# Arsenite methyltransferase (AS3MT) in Sus scrofa

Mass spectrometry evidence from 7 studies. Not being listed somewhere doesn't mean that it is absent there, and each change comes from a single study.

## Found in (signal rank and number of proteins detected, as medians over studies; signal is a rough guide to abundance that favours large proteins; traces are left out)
- pancreatic ductal organoids | rank 270 of 8300 (1 study)
- liver | rank 850 of 3700 (2 studies, 720 to 980)
- kidney | rank 840 of 3300 (1 study)
- jejunum | rank 1400 of 3500 (1 study)
- duodenum | rank 1600 of 3500 (1 study)
- longissimus dorsi muscle | rank 2700 of 5100 (1 study)
- left atrium | rank 3300 of 5200 (1 study)
- left ventricle | rank 3500 of 5000 (1 study)

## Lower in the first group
- 6 months vs 0 months old, small-body Lijiang pigs, in longissimus dorsi muscle of small-body Lijiang pigs: quantified only in small 0 mo (n=3)